Title: Mytilus galloprovincialis MGAL_10B073396 – Transitional endoplasmic reticulum ATPase

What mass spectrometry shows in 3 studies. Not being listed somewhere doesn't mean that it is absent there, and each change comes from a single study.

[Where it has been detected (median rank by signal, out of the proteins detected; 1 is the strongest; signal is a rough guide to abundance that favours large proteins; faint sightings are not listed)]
- oocytes; no. 48 of 2700 (1 study)
- gill; no. 72 of 3600 (1 study)
- hemocytes; no. 92 of 1100 (1 study)